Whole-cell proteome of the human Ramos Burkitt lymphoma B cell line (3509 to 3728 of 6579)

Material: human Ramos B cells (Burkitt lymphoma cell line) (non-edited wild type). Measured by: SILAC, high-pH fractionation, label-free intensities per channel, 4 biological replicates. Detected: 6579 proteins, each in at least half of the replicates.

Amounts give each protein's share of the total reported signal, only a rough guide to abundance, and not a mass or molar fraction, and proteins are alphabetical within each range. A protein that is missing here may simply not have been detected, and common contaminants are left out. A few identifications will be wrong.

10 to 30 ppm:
ABT1, Activator of basal transcription 1
ACADSB, Short/branched chain specific acyl-CoA dehydrogenase, mitochondrial
ACP2, Lysosomal acid phosphatase
ACSF2, Medium-chain acyl-CoA ligase ACSF2, mitochondrial
AFG2B, ATPase family gene 2 protein homolog B
AGAP2, Arf-GAP with GTPase, ANK repeat and PH domain-containing protein 2
AICDA, Single-stranded DNA cytosine deaminase
AKT2, RAC-beta serine/threonine-protein kinase
ALAD, Delta-aminolevulinic acid dehydratase
ALCAM, CD166 antigen
ALG2, Alpha-1,3/1,6-mannosyltransferase ALG2
AMMECR1, Nuclear protein AMMECR1
AP4M1, AP-4 complex subunit mu-1
ARHGAP27, Rho GTPase-activating protein 27
ARID3A, AT-rich interactive domain-containing protein 3A
ARL2BP, ADP-ribosylation factor-like protein 2-binding protein
ARMC8, Armadillo repeat-containing protein 8
ASF1B, Histone chaperone ASF1B
ASPM, Abnormal spindle-like microcephaly-associated protein
ATG5, Autophagy protein 5
ATP6AP1, V-type proton ATPase subunit S1
AUP1, Lipid droplet-regulating VLDL assembly factor AUP1
BACC1, BPTF-associated chromatin complex component 1
BLOC1S3, Biogenesis of lysosome-related organelles complex 1 subunit 3
BLOC1S6, Biogenesis of lysosome-related organelles complex 1 subunit 6
BUB1B, Mitotic checkpoint serine/threonine-protein kinase BUB1 beta
BUD23, 18S rRNA (guanine-N(7))-methyltransferase
CCDC134, Coiled-coil domain-containing protein 134
CCDC90B, Coiled-coil domain-containing protein 90B, mitochondrial
CD70, CD70 antigen
CDCA8, Borealin
CEND1, Cell cycle exit and neuronal differentiation protein 1
CENPK, Centromere protein K
CERT1, Ceramide transfer protein
CKS1B, Cyclin-dependent kinases regulatory subunit 1
CLK3, Dual specificity protein kinase CLK3
CLTCL1, Clathrin heavy chain 2
CMC2, COX assembly mitochondrial protein 2 homolog
CNPY3, Protein canopy homolog 3
COMMD1, COMM domain-containing protein 1
COQ5, 2-methoxy-6-polyprenyl-1,4-benzoquinol methylase, mitochondrial
COX11, Cytochrome c oxidase assembly protein COX11, mitochondrial
COX20, Cytochrome c oxidase assembly protein COX20, mitochondrial
CREB1, Cyclic AMP-responsive element-binding protein 1
CTU1, Cytoplasmic tRNA 2-thiolation protein 1
CTU2, Cytoplasmic tRNA 2-thiolation protein 2
CUSTOS, Protein CUSTOS
DAAM1, Disheveled-associated activator of morphogenesis 1
DCAF11, DDB1- and CUL4-associated factor 11
DDX31, ATP-dependent DNA helicase DDX31
DENND10/DENND10P1, DENN domain-containing protein 10
DPH2, 2-(3-amino-3-carboxypropyl)histidine synthase subunit 2
DUSP11, RNA/RNP complex-1-interacting phosphatase
EEPD1, Endonuclease/exonuclease/phosphatase family domain-containing protein 1
ELP4, Elongator complex protein 4
EMC3, ER membrane protein complex subunit 3
EML3, Echinoderm microtubule-associated protein-like 3
ENDOG, Endonuclease G, mitochondrial
ERCC2, General transcription and DNA repair factor IIH helicase subunit XPD
ERCC3, General transcription and DNA repair factor IIH helicase/translocase subunit XPB
ERN1, Serine/threonine-protein kinase/endoribonuclease IRE1
EXOC8, Exocyst complex component 8
FAHD1, Oxaloacetate tautomerase FAHD1, mitochondrial
FIBP, Acidic fibroblast growth factor intracellular-binding protein
FOXK2, Forkhead box protein K2
FOXP1, Forkhead box protein P1
FYTTD1, UAP56-interacting factor
GADD45GIP1, Large ribosomal subunit protein mL64
GALM, Galactose mutarotase
GATC, Glutamyl-tRNA(Gln) amidotransferase subunit C, mitochondrial
GCFC2, Intron Large complex component GCFC2
GCSAM, Germinal center-associated signaling and motility protein
GEMIN2, Gem-associated protein 2
GIPC1, PDZ domain-containing protein GIPC1
GLB1, Beta-galactosidase
GLTP, Glycolipid transfer protein
GOLPH3L, Golgi phosphoprotein 3-like
GRK6, G protein-coupled receptor kinase 6
GSK3A, Glycogen synthase kinase-3 alpha
GSTCD, Glutathione S-transferase C-terminal domain-containing protein
GUF1, Translation factor GUF1, mitochondrial
HAUS5, HAUS augmin-like complex subunit 5
HDAC6, Protein deacetylase HDAC6
HDAC7, Histone deacetylase 7
HEXIM1, Protein HEXIM1
HIBADH, 3-hydroxyisobutyrate dehydrogenase, mitochondrial
HIRA, Protein HIRA
HLA-B, HLA class I histocompatibility antigen, B alpha chain
HLA-C, HLA class I histocompatibility antigen, C alpha chain
HLTF, Helicase-like transcription factor
HSBP1, Heat shock factor-binding protein 1
IBA57, Iron-sulfur cluster assembly factor IBA57, mitochondrial
ICAM3, Intercellular adhesion molecule 3
ISCA2, Iron-sulfur cluster assembly 2 homolog, mitochondrial
ISCU, Iron-sulfur cluster assembly enzyme ISCU
JMJD6, Bifunctional arginine demethylase and lysyl-hydroxylase JMJD6
KCMF1, E3 ubiquitin-protein ligase KCMF1
KDM4B, Lysine-specific demethylase 4B
LAT2, Linker for activation of T-cells family member 2
LDB1, LIM domain-binding protein 1
LIAT1, Protein LIAT1
LPCAT1, Lysophosphatidylcholine acyltransferase 1
LRRC14B, Leucine-rich repeat-containing protein 14B
LSR, Lipolysis-stimulated lipoprotein receptor
MAP4K2, Mitogen-activated protein kinase kinase kinase kinase 2
MAX, Protein max
MED14, Mediator of RNA polymerase II transcription subunit 14
MED20, Mediator of RNA polymerase II transcription subunit 20
MIEN1, Migration and invasion enhancer 1
MLLT11, Protein AF1q
MMGT1, ER membrane protein complex subunit 5
MOB4, MOB-like protein phocein
MRPL30, Large ribosomal subunit protein uL30m
MRPS12, Small ribosomal subunit protein uS12m
MRPS15, Small ribosomal subunit protein uS15m
MTG1, Mitochondrial ribosome-associated GTPase 1
MTHFR, Methylenetetrahydrofolate reductase (NADPH)
MTMR6, Phosphatidylinositol-3,5-bisphosphate 3-phosphatase MTMR6
MZT2A, Mitotic-spindle organizing protein 2A
NAGA, Alpha-N-acetylgalactosaminidase
NDUFA3, NADH dehydrogenase [ubiquinone] 1 alpha subcomplex subunit 3
NEDD1, Protein NEDD1
NEDD4, E3 ubiquitin-protein ligase NEDD4
NFATC2IP, NFATC2-interacting protein
NLRC3, NLR family CARD domain-containing protein 3
NOA1, Nitric oxide-associated protein 1
NRF1, Nuclear respiratory factor 1
NRM, Nurim
NSMCE1, Non-structural maintenance of chromosomes element 1 homolog
NSUN4, 5-cytosine rRNA methyltransferase NSUN4
PCYOX1, Prenylcysteine oxidase 1
PDE4D, 3',5'-cyclic-AMP phosphodiesterase 4D
PDE4DIP, Myomegalin
PDE6D, Retinal rod rhodopsin-sensitive cGMP 3',5'-cyclic phosphodiesterase subunit delta
PDF, Peptide deformylase, mitochondrial
PIGK, GPI-anchor transamidase
PIGT, GPI-anchor transamidase component PIGT
PIK3C2A, Phosphatidylinositol 4-phosphate 3-kinase C2 domain-containing subunit alpha
PIK3CG, Phosphatidylinositol 4,5-bisphosphate 3-kinase catalytic subunit gamma isoform
PLK1, Serine/threonine-protein kinase PLK1
PMF1, Polyamine-modulated factor 1
PNKP, Bifunctional polynucleotide phosphatase/kinase
POLG2, DNA polymerase subunit gamma-2
POLR3F, DNA-directed RNA polymerase III subunit RPC6
POM121C/POM121, Nuclear envelope pore membrane protein POM 121C
POT1, Protection of telomeres protein 1
PPFIA1, Liprin-alpha-1
PPP3CB, Serine/threonine-protein phosphatase 2B catalytic subunit beta isoform
PRCC, Proline-rich protein PRCC
PRKAB1, 5'-AMP-activated protein kinase subunit beta-1
PRPF39, Pre-mRNA-processing factor 39
PXK, PX domain-containing protein kinase-like protein
RAB39B, Ras-related protein Rab-39B
RAB3IP, Rab-3A-interacting protein
RABGAP1L, Rab GTPase-activating protein 1-like
RACGAP1, Rac GTPase-activating protein 1
RASSF6, Ras association domain-containing protein 6
RBM45, RNA-binding protein 45
RBM6, RNA-binding protein 6
RCC1L, RCC1-like G exchanging factor-like protein
RCN2, Reticulocalbin-2
RETREG3, Reticulophagy regulator 3
RIMOC1, RAB7A-interacting MON1-CCZ1 complex subunit 1
RING1, E3 ubiquitin-protein ligase RING1
RMDN3, Regulator of microtubule dynamics protein 3
RNF113A, E3 ubiquitin-protein ligase RNF113A
RNF31, E3 ubiquitin-protein ligase RNF31
RPAP1, RNA polymerase II-associated protein 1
RPF1, Ribosome production factor 1
RRAS2, Ras-related protein R-Ras2
RSRC2, Arginine/serine-rich coiled-coil protein 2
RUSF1, RUS family member 1
SCCPDH, Saccharopine dehydrogenase-like oxidoreductase
SCFD2, Sec1 family domain-containing protein 2
SLAMF6, SLAM family member 6
SLC25A17, Peroxisomal membrane protein PMP34
SLC25A20, Mitochondrial carnitine/acylcarnitine carrier protein
SMAP1, Stromal membrane-associated protein 1
SMYD5, Protein-lysine N-trimethyltransferase SMYD5
SNTB2, Beta-2-syntrophin
SPAG5, Sperm-associated antigen 5
SRA1, Steroid receptor RNA activator 1
SRP19, Signal recognition particle 19 kDa protein
SS18, Protein SSXT
STARD9, StAR-related lipid transfer protein 9
STK17B, Serine/threonine-protein kinase 17B
SYVN1, E3 ubiquitin-protein ligase synoviolin
TAF6, Transcription initiation factor TFIID subunit 6
TAF9, Transcription initiation factor TFIID subunit 9
TBC1D10B, TBC1 domain family member 10B
TBC1D13, TBC1 domain family member 13
TBC1D22A, TBC1 domain family member 22A
TBC1D24, TBC1 domain family member 24
TDP1, Tyrosyl-DNA phosphodiesterase 1
THAP12, 52 kDa repressor of the inhibitor of the protein kinase
TIMELESS, Protein timeless homolog
TIMM23, Mitochondrial import inner membrane translocase subunit Tim23
TMEM165, Putative divalent cation/proton antiporter TMEM165
TMEM205, Transmembrane protein 205
TMEM30A, Cell cycle control protein 50A
TONSL, Tonsoku-like protein
TP53, Cellular tumor antigen p53
TRAM1, Translocating chain-associated membrane protein 1
TRAPPC13, Trafficking protein particle complex subunit 13
TRAPPC2L, Trafficking protein particle complex subunit 2-like protein
TSG101, Tumor susceptibility gene 101 protein
TTK, Dual specificity protein kinase TTK
TTN, Titin
UBE2A, Ubiquitin-conjugating enzyme E2 A
UBE2R2, Ubiquitin-conjugating enzyme E2 R2
UQCC1, Ubiquinol-cytochrome c reductase complex assembly factor 1
UTP23, rRNA-processing protein UTP23 homolog
VPS28, Vacuolar protein sorting-associated protein 28 homolog
VPS52, Vacuolar protein sorting-associated protein 52 homolog
VRK3, Serine/threonine-protein kinase VRK3
YJU2, Splicing factor YJU2
ZC3H6, Zinc finger CCCH domain-containing protein 6
ZMYM4, Zinc finger MYM-type protein 4
ZNF384, Zinc finger protein 384
ZNRD2, Protein ZNRD2